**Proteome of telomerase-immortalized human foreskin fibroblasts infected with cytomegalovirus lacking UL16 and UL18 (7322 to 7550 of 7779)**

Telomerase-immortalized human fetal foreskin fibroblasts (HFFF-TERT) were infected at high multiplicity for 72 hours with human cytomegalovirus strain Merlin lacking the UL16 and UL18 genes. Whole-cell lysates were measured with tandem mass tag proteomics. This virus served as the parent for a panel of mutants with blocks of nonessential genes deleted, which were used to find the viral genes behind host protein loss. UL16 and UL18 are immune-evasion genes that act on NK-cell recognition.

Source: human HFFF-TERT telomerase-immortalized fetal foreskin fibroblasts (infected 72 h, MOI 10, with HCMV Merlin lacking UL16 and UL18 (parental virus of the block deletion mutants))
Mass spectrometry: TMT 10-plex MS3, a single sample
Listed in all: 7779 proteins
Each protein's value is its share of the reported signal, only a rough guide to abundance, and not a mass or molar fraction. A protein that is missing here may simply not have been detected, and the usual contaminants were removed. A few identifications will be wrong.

Rank	Gene	Accession	Protein name	Matched species	Abundance (ppm)
7322	LIMK1	P53667	LIM domain kinase 1	Homo sapiens	6.9
7323	ABHD5	Q8WTS1	1-acylglycerol-3-phosphate O-acyltransferase ABHD5	Homo sapiens	6.9
7324	SLC25A17	O43808	Peroxisomal membrane protein PMP34	Homo sapiens	6.9
7325	PAG1	Q9NWQ8	Phosphoprotein associated with glycosphingolipid-enriched microdomains 1	Homo sapiens	6.9
7326	PCGF6	Q9BYE7	Polycomb group RING finger protein 6	Homo sapiens	6.9
7327	KIAA1671	Q9BY89	Uncharacterized protein KIAA1671	Homo sapiens	6.9
7328	FAM167A	Q96KS9	Protein FAM167A	Homo sapiens	6.9
7329	SLC39A6	Q13433	Zinc transporter ZIP6	Homo sapiens	6.9
7330	MLXIP	Q9HAP2	MLX-interacting protein	Homo sapiens	6.9
7331	ZNF532	Q9HCE3	Zinc finger protein 532	Homo sapiens	6.9
7332	CALHM5	Q8N5C1	Calcium homeostasis modulator protein 5	Homo sapiens	6.8
7333	TULP3	O75386	Tubby-related protein 3	Homo sapiens	6.8
7334	GBP2	P32456	Guanylate-binding protein 2	Homo sapiens	6.8
7335	PPFIA3	O75145	Liprin-alpha-3	Homo sapiens	6.8
7336	APOD	P05090	Apolipoprotein D	Homo sapiens	6.8
7337	DNAJC14	Q6Y2X3	DnaJ homolog subfamily C member 14	Homo sapiens	6.8
7338	CCDC85B	Q15834	Coiled-coil domain-containing protein 85B	Homo sapiens	6.8
7339	FBXW7	Q969H0	F-box/WD repeat-containing protein 7	Homo sapiens	6.8
7340	TAB2	Q9NYJ8	TGF-beta-activated kinase 1 and MAP3K7-binding protein 2	Homo sapiens	6.8
7341	PITPNM1	O00562	Membrane-associated phosphatidylinositol transfer protein 1	Homo sapiens	6.8
7342	SNRNP48	Q6IEG0	U11/U12 small nuclear ribonucleoprotein 48 kDa protein	Homo sapiens	6.8
7343	ATXN7	O15265	Ataxin-7	Homo sapiens	6.7
7344	MFSD4B	Q5TF39	Sodium-dependent glucose transporter 1	Homo sapiens	6.7
7345	SS18L2	Q9UHA2	SS18-like protein 2	Homo sapiens	6.7
7346	TMEM126B	Q8IUX1	Complex I assembly factor TMEM126B, mitochondrial	Homo sapiens	6.7
7347	UBE2C	O00762	Ubiquitin-conjugating enzyme E2 C	Homo sapiens	6.7
7348	PPM1E	Q8WY54	Protein phosphatase 1E	Homo sapiens	6.7
7349	CARD8	Q9Y2G2	Caspase recruitment domain-containing protein 8	Homo sapiens	6.7
7350	CACFD1	Q9UGQ2	Calcium channel flower homolog	Homo sapiens	6.7
7351	TMEM62	Q0P6H9	Transmembrane protein 62	Homo sapiens	6.7
7352	NCSTN	Q92542	Nicastrin	Homo sapiens	6.7
7353	PANK3	Q9H999	Pantothenate kinase 3	Homo sapiens	6.7
7354	HPSE	Q9Y251	Heparanase	Homo sapiens	6.7
7355	PCGF5	Q86SE9	Polycomb group RING finger protein 5	Homo sapiens	6.7
7356	CAMKK2	Q96RR4	Calcium/calmodulin-dependent protein kinase kinase 2	Homo sapiens	6.7
7357	RGPD2	P0DJD1	RANBP2-like and GRIP domain-containing protein 2	Homo sapiens	6.7
7358	ABCD4	O14678	Lysosomal cobalamin transporter ABCD4	Homo sapiens	6.7
7359	ZNF414	Q96IQ9	Zinc finger protein 414	Homo sapiens	6.6
7360	POLI	Q9UNA4	DNA polymerase iota	Homo sapiens	6.6
7361	GNG2	P59768	Guanine nucleotide-binding protein G(I)/G(S)/G(O) subunit gamma-2	Homo sapiens	6.6
7362	PSMB9	P28065	Proteasome subunit beta type-9	Homo sapiens	6.6
7363	EFEMP1	Q12805	EGF-containing fibulin-like extracellular matrix protein 1	Homo sapiens	6.6
7364	ZNF512B	Q96KM6	Zinc finger protein 512B	Homo sapiens	6.6
7365	RBM38	Q9H0Z9	RNA-binding protein 38	Homo sapiens	6.6
7366	PDE4D	Q08499	3',5'-cyclic-AMP phosphodiesterase 4D	Homo sapiens	6.6
7367	NTHL1	P78549	Endonuclease III-like protein 1	Homo sapiens	6.6
7368	ALS2CL	Q60I27	ALS2 C-terminal-like protein	Homo sapiens	6.5
7369	LMTK2	Q8IWU2	Serine/threonine-protein kinase LMTK2	Homo sapiens	6.5
7370	POLK	Q9UBT6	DNA polymerase kappa	Homo sapiens	6.5
7371	TMEM205	Q6UW68	Transmembrane protein 205	Homo sapiens	6.5
7372	PATJ	Q8NI35	InaD-like protein	Homo sapiens	6.5
7373	BRF2	Q9HAW0	Transcription factor IIIB 50 kDa subunit	Homo sapiens	6.5
7374	PNMA1	Q8ND90	Paraneoplastic antigen Ma1	Homo sapiens	6.5
7375	IBA57	Q5T440	Iron-sulfur cluster assembly factor IBA57, mitochondrial	Homo sapiens	6.5
7376	IRAK3	Q9Y616	Interleukin-1 receptor-associated kinase 3	Homo sapiens	6.5
7377	CASP9	P55211	Caspase-9	Homo sapiens	6.5
7378	CD58	P19256	Lymphocyte function-associated antigen 3	Homo sapiens	6.5
7379	TUBE1	Q9UJT0	Tubulin epsilon chain	Homo sapiens	6.5
7380	SLC4A3	P48751	Anion exchange protein 3	Homo sapiens	6.5
7381	GDPGP1	Q6ZNW5	GDP-D-glucose phosphorylase 1	Homo sapiens	6.4
7382	UL148D	F5HHL7	Protein UL148D	Human cytomegalovirus	6.4
7383	UL91	F5HFJ8	Protein UL91	Human cytomegalovirus	6.4
7384	HOMER2	Q9NSB8	Homer protein homolog 2	Homo sapiens	6.4
7385	ROMO1	P60602	Reactive oxygen species modulator 1	Homo sapiens	6.4
7386	POLR3GL	Q9BT43	DNA-directed RNA polymerase III subunit RPC7-like	Homo sapiens	6.4
7387	NUF2	Q9BZD4	Kinetochore protein Nuf2	Homo sapiens	6.4
7388	PXYLP1	Q8TE99	2-phosphoxylose phosphatase 1	Homo sapiens	6.4
7389	ZFP64	Q9NTW7	Zinc finger protein 64	Homo sapiens	6.4
7390	ZBTB2	Q8N680	Zinc finger and BTB domain-containing protein 2	Homo sapiens	6.4
7391	C2CD4C	Q8TF44	C2 calcium-dependent domain-containing protein 4C	Homo sapiens	6.4
7392	TCEAL1	Q15170	Transcription elongation factor A protein-like 1	Homo sapiens	6.4
7393	BORCS8	Q96FH0	BLOC-1-related complex subunit 8	Homo sapiens	6.4
7394	ASB8	Q9H765	Ankyrin repeat and SOCS box protein 8	Homo sapiens	6.4
7395	MON1B	Q7L1V2	Vacuolar fusion protein MON1 homolog B	Homo sapiens	6.3
7396	TRERF1	Q96PN7	Transcriptional-regulating factor 1	Homo sapiens	6.3
7397	RFWD3	Q6PCD5	E3 ubiquitin-protein ligase RFWD3	Homo sapiens	6.3
7398	LOXL4	Q96JB6	Lysyl oxidase homolog 4	Homo sapiens	6.3
7399	IRAK2	O43187	Interleukin-1 receptor-associated kinase-like 2	Homo sapiens	6.3
7400	EIF4EBP2	Q13542	Eukaryotic translation initiation factor 4E-binding protein 2	Homo sapiens	6.3
7401	KANK3	Q6NY19	KN motif and ankyrin repeat domain-containing protein 3	Homo sapiens	6.2
7402	NDOR1	Q9UHB4	NADPH-dependent diflavin oxidoreductase 1	Homo sapiens	6.2
7403	ZFYVE21	Q9BQ24	Zinc finger FYVE domain-containing protein 21	Homo sapiens	6.2
7404	ARHGAP32	A7KAX9	Rho GTPase-activating protein 32	Homo sapiens	6.2
7405	CFAP410	O43822	Cilia- and flagella-associated protein 410	Homo sapiens	6.2
7406	MANEA	Q5SRI9	Glycoprotein endo-alpha-1,2-mannosidase	Homo sapiens	6.2
7407	FAR2	Q96K12	Fatty acyl-CoA reductase 2	Homo sapiens	6.2
7408	SLFN11	Q7Z7L1	Schlafen family member 11	Homo sapiens	6.2
7409	PLEKHB2	Q96CS7	Pleckstrin homology domain-containing family B member 2	Homo sapiens	6.2
7410	CLK3	P49761	Dual specificity protein kinase CLK3	Homo sapiens	6.2
7411	MEAF6	Q9HAF1	Chromatin modification-related protein MEAF6	Homo sapiens	6.2
7412	CEP85L	Q5SZL2	Centrosomal protein of 85 kDa-like	Homo sapiens	6.2
7413	CHCHD5	Q9BSY4	Coiled-coil-helix-coiled-coil-helix domain-containing protein 5	Homo sapiens	6.2
7414	GGACT	Q9BVM4	Gamma-glutamylaminecyclotransferase	Homo sapiens	6.1
7415	ZC3H10	Q96K80	Zinc finger CCCH domain-containing protein 10	Homo sapiens	6.1
7416	C9orf72	Q96LT7	Guanine nucleotide exchange factor C9orf72	Homo sapiens	6.1
7417	RASGRF2	O14827	Ras-specific guanine nucleotide-releasing factor 2	Homo sapiens	6.1
7418	EFNB1	P98172	Ephrin-B1	Homo sapiens	6.1
7419	PDGFRB	P09619	Platelet-derived growth factor receptor beta	Homo sapiens	6.1
7420	SCAI	Q8N9R8	Protein SCAI	Homo sapiens	6.1
7421	ATXN7L3	Q14CW9	Ataxin-7-like protein 3	Homo sapiens	6.1
7422	EVA1B	Q9NVM1	Protein eva-1 homolog B	Homo sapiens	6.1
7423	TMEM54	Q969K7	Transmembrane protein 54	Homo sapiens	6.1
7424	UNC93B1	Q9H1C4	Protein unc-93 homolog B1	Homo sapiens	6.1
7425	ZMAT5	Q9UDW3	Zinc finger matrin-type protein 5	Homo sapiens	6.1
7426	GRAMD2B	Q96HH9	GRAM domain-containing protein 2B	Homo sapiens	6.1
7427	WWP1	Q9H0M0	NEDD4-like E3 ubiquitin-protein ligase WWP1	Homo sapiens	6.1
7428	TMEM120B	A0PK00	Transmembrane protein 120B	Homo sapiens	6.1
7429	AXIN1	O15169	Axin-1	Homo sapiens	6.1
7430	CEP290	O15078	Centrosomal protein of 290 kDa	Homo sapiens	6.1
7431	POLR1H	Q9P1U0	DNA-directed RNA polymerase I subunit RPA12	Homo sapiens	6
7432	DENND4B	O75064	DENN domain-containing protein 4B	Homo sapiens	6
7433	DESI2	Q9BSY9	Deubiquitinase DESI2	Homo sapiens	6
7434	S1PR1	P21453	Sphingosine 1-phosphate receptor 1	Homo sapiens	6
7435	IFT172	Q9UG01	Intraflagellar transport protein 172 homolog	Homo sapiens	6
7436	FAM89A	Q96GI7	Protein FAM89A	Homo sapiens	6
7437	FOXO1	Q12778	Forkhead box protein O1	Homo sapiens	6
7438	ESRRA	P11474	Steroid hormone receptor ERR1	Homo sapiens	6
7439	PAMR1	Q6UXH9	Inactive serine protease PAMR1	Homo sapiens	6
7440	WWC3	Q9ULE0	Protein WWC3	Homo sapiens	6
7441	RASA3	Q14644	Ras GTPase-activating protein 3	Homo sapiens	6
7442	ZBTB1	Q9Y2K1	Zinc finger and BTB domain-containing protein 1	Homo sapiens	6
7443	CLN3	Q13286	Battenin	Homo sapiens	6
7444	TVP23B	Q9NYZ1	Golgi apparatus membrane protein TVP23 homolog B	Homo sapiens	6
7445	MID2	Q9UJV3	Probable E3 ubiquitin-protein ligase MID2	Homo sapiens	6
7446	MAN2C1	Q9NTJ4	Alpha-mannosidase 2C1	Homo sapiens	6
7447	E2F3	O00716	Transcription factor E2F3	Homo sapiens	6
7448	FEZ2	Q9UHY8	Fasciculation and elongation protein zeta-2	Homo sapiens	6
7449	EVC2	Q86UK5	Limbin	Homo sapiens	6
7450	TTC7B	Q86TV6	Tetratricopeptide repeat protein 7B	Homo sapiens	6
7451	CFB	P00751	Complement factor B	Homo sapiens	6
7452	HMG20B	Q9P0W2	SWI/SNF-related matrix-associated actin-dependent regulator of chromatin subfamily E member 1-related	Homo sapiens	5.9
7453	AIRIM	Q9NX04	AFG2-interacting ribosome maturation factor	Homo sapiens	5.9
7454	BORCS7	Q96B45	BLOC-1-related complex subunit 7	Homo sapiens	5.9
7455	PIM1	P11309	Serine/threonine-protein kinase pim-1	Homo sapiens	5.9
7456	AMER1	Q5JTC6	APC membrane recruitment protein 1	Homo sapiens	5.9
7457	SNX32	Q86XE0	Sorting nexin-32	Homo sapiens	5.9
7458	SYNGAP1	Q96PV0	Ras/Rap GTPase-activating protein SynGAP	Homo sapiens	5.9
7459	PTPRS	Q13332	Receptor-type tyrosine-protein phosphatase S	Homo sapiens	5.9
7460	SERPINI1	Q99574	Neuroserpin	Homo sapiens	5.8
7461	CCDC71L	Q8N9Z2	Coiled-coil domain-containing protein 71L	Homo sapiens	5.8
7462	SSBP2	P81877	Single-stranded DNA-binding protein 2	Homo sapiens	5.8
7463	MTHFR	P42898	Methylenetetrahydrofolate reductase (NADPH)	Homo sapiens	5.8
7464	SCARF2	Q96GP6	Scavenger receptor class F member 2	Homo sapiens	5.8
7465	WHAMM	Q8TF30	WASP homolog-associated protein with actin, membranes and microtubules	Homo sapiens	5.8
7466	NDUFB2	O95178	NADH dehydrogenase [ubiquinone] 1 beta subcomplex subunit 2, mitochondrial	Homo sapiens	5.8
7467	MALRD1	Q5VYJ5	MAM and LDL-receptor class A domain-containing protein 1	Homo sapiens	5.8
7468	NOMO1	Q15155	BOS complex subunit NOMO1	Homo sapiens	5.8
7469	CAMSAP3	Q9P1Y5	Calmodulin-regulated spectrin-associated protein 3	Homo sapiens	5.8
7470	TCAF2	A6NFQ2	TRPM8 channel-associated factor 2	Homo sapiens	5.8
7471	DPY30	Q9C005	Protein dpy-30 homolog	Homo sapiens	5.8
7472	SH3BGRL2	Q9UJC5	SH3 domain-binding glutamic acid-rich-like protein 2	Homo sapiens	5.8
7473	TRAK2	O60296	Trafficking kinesin-binding protein 2	Homo sapiens	5.8
7474	ESPL1	Q14674	Separin	Homo sapiens	5.7
7475	DCAF12	Q5T6F0	DDB1- and CUL4-associated factor 12	Homo sapiens	5.7
7476	RAB11FIP3	O75154	Rab11 family-interacting protein 3	Homo sapiens	5.7
7477	UBE2Q2	Q8WVN8	Ubiquitin-conjugating enzyme E2 Q2	Homo sapiens	5.7
7478	RPAP2	Q8IXW5	Putative RNA polymerase II subunit B1 CTD phosphatase RPAP2	Homo sapiens	5.7
7479	GEMIN2	O14893	Gem-associated protein 2	Homo sapiens	5.7
7480	TTC9	Q92623	Tetratricopeptide repeat protein 9A	Homo sapiens	5.7
7481	SAC3D1	A6NKF1	SAC3 domain-containing protein 1	Homo sapiens	5.7
7482	PDE7A	Q13946	High affinity 3',5'-cyclic-AMP phosphodiesterase 7A	Homo sapiens	5.7
7483	RNASEH2C	Q8TDP1	Ribonuclease H2 subunit C	Homo sapiens	5.7
7484	RRN3	Q9NYV6	RNA polymerase I-specific transcription initiation factor RRN3	Homo sapiens	5.7
7485	SIDT2	Q8NBJ9	SID1 transmembrane family member 2	Homo sapiens	5.7
7486	WFDC1	Q9HC57	WAP four-disulfide core domain protein 1	Homo sapiens	5.7
7487	DFFB	O76075	DNA fragmentation factor subunit beta	Homo sapiens	5.7
7488	MAFK	O60675	Transcription factor MafK	Homo sapiens	5.7
7489	LRP6	O75581	Low-density lipoprotein receptor-related protein 6	Homo sapiens	5.7
7490	MICB	Q29980	MHC class I polypeptide-related sequence B	Homo sapiens	5.6
7491	AXL	P30530	Tyrosine-protein kinase receptor UFO	Homo sapiens	5.6
7492	COL8A1	P27658	Collagen alpha-1(VIII) chain	Homo sapiens	5.6
7493	AMBRA1	Q9C0C7	Activating molecule in BECN1-regulated autophagy protein 1	Homo sapiens	5.6
7494	OXLD1	Q5BKU9	Oxidoreductase-like domain-containing protein 1	Homo sapiens	5.6
7495	SWI5	Q1ZZU3	DNA repair protein SWI5 homolog	Homo sapiens	5.6
7496	PDZD11	Q5EBL8	PDZ domain-containing protein 11	Homo sapiens	5.6
7497	YAE1	Q9NRH1	Protein YAE1 homolog	Homo sapiens	5.6
7498	TRMT11	Q7Z4G4	tRNA (guanine(10)-N(2))-methyltransferase TRMT11	Homo sapiens	5.6
7499	CDKN2AIPNL	Q96HQ2	CDKN2AIP N-terminal-like protein	Homo sapiens	5.5
7500	RAB38	P57729	Ras-related protein Rab-38	Homo sapiens	5.5
7501	FIRRM	Q9NSG2	FIGNL1-interacting regulator of recombination and mitosis	Homo sapiens	5.5
7502	FAM185A	Q8N0U4	Protein FAM185A	Homo sapiens	5.5
7503	ECHDC3	Q96DC8	Enoyl-CoA hydratase domain-containing protein 3, mitochondrial	Homo sapiens	5.5
7504	PGAP4	Q9BRR3	GPI-N-acetylgalactosamine transferase PGAP4	Homo sapiens	5.5
7505	TRIM68	Q6AZZ1	E3 ubiquitin-protein ligase TRIM68	Homo sapiens	5.5
7506	ANKRD16	Q6P6B7	Ankyrin repeat domain-containing protein 16	Homo sapiens	5.5
7507	GTF3A	Q92664	Transcription factor IIIA	Homo sapiens	5.4
7508	AMMECR1L	Q6DCA0	AMMECR1-like protein	Homo sapiens	5.4
7509	ATP10A	O60312	Phospholipid-transporting ATPase VA	Homo sapiens	5.4
7510	PBLD	P30039	Phenazine biosynthesis-like domain-containing protein	Homo sapiens	5.4
7511	gN	F5HHQ0	Envelope glycoprotein N	Human cytomegalovirus	5.4
7512	CENPT	Q96BT3	Centromere protein T	Homo sapiens	5.4
7513	USP1	O94782	Ubiquitin carboxyl-terminal hydrolase 1	Homo sapiens	5.4
7514	TMEM67	Q5HYA8	Meckelin	Homo sapiens	5.4
7515	AKAP7	Q9P0M2	A-kinase anchor protein 7 isoform gamma	Homo sapiens	5.4
7516	CRAMP1	Q96RY5	Protein cramped-like	Homo sapiens	5.4
7517	NAF1	Q96HR8	H/ACA ribonucleoprotein complex non-core subunit NAF1	Homo sapiens	5.4
7518	MTFR2	Q6P444	Mitochondrial fission regulator 2	Homo sapiens	5.4
7519	NR2F1	P10589	COUP transcription factor 1	Homo sapiens	5.3
7520	HDAC3	O15379	Histone deacetylase 3	Homo sapiens	5.3
7521	PLSCR3	Q9NRY6	Phospholipid scramblase 3	Homo sapiens	5.3
7522	KLHL9	Q9P2J3	Kelch-like protein 9	Homo sapiens	5.3
7523	TLL1	O43897	Tolloid-like protein 1	Homo sapiens	5.3
7524	PANK1	Q8TE04	Pantothenate kinase 1	Homo sapiens	5.3
7525	ZFTA	C9JLR9	Zinc finger translocation-associated protein	Homo sapiens	5.3
7526	COX19	Q49B96	Cytochrome c oxidase assembly protein COX19	Homo sapiens	5.3
7527	PHLDA3	Q9Y5J5	Pleckstrin homology-like domain family A member 3	Homo sapiens	5.3
7528	FBXW5	Q969U6	F-box/WD repeat-containing protein 5	Homo sapiens	5.3
7529	PLEKHG2	Q9H7P9	Pleckstrin homology domain-containing family G member 2	Homo sapiens	5.2
7530	DUS1L	Q6P1R4	tRNA-dihydrouridine(16/17) synthase [NAD(P)(+)]-like	Homo sapiens	5.2
7531	CCDC8	Q9H0W5	Coiled-coil domain-containing protein 8	Homo sapiens	5.2
7532	CHCHD7	Q9BUK0	Coiled-coil-helix-coiled-coil-helix domain-containing protein 7	Homo sapiens	5.2
7533	KMT2B	Q9UMN6	Histone-lysine N-methyltransferase 2B	Homo sapiens	5.2
7534	SLC20A1	Q8WUM9	Sodium-dependent phosphate transporter 1	Homo sapiens	5.2
7535	ANAPC2	Q9UJX6	Anaphase-promoting complex subunit 2	Homo sapiens	5.2
7536	TPRA1	Q86W33	Transmembrane protein adipocyte-associated 1	Homo sapiens	5.1
7537	FGFRL1	Q8N441	Fibroblast growth factor receptor-like 1	Homo sapiens	5.1
7538	CBR4	Q8N4T8	3-oxoacyl-[acyl-carrier-protein] reductase	Homo sapiens	5.1
7539	SDCCAG8	Q86SQ7	Serologically defined colon cancer antigen 8	Homo sapiens	5.1
7540	KBTBD11	O94819	Kelch repeat and BTB domain-containing protein 11	Homo sapiens	5.1
7541	NDC80	O14777	Kinetochore protein NDC80 homolog	Homo sapiens	5.1
7542	TIFA	Q96CG3	TRAF-interacting protein with FHA domain-containing protein A	Homo sapiens	5.1
7543	ALKBH6	Q3KRA9	Probable RNA/DNA demethylase ALKBH6	Homo sapiens	5.1
7544	TWSG1	Q9GZX9	Twisted gastrulation protein homolog 1	Homo sapiens	5.1
7545	FASTKD1	Q53R41	FAST kinase domain-containing protein 1, mitochondrial	Homo sapiens	5.1
7546	SLC35C2	Q9NQQ7	Solute carrier family 35 member C2	Homo sapiens	5.1
7547	RELL1	Q8IUW5	RELT-like protein 1	Homo sapiens	5.1
7548	CDKN1A	P38936	Cyclin-dependent kinase inhibitor 1	Homo sapiens	5
7549	AMMECR1	Q9Y4X0	Nuclear protein AMMECR1	Homo sapiens	5
7550	TRIM37	O94972	E3 ubiquitin-protein ligase TRIM37	Homo sapiens	5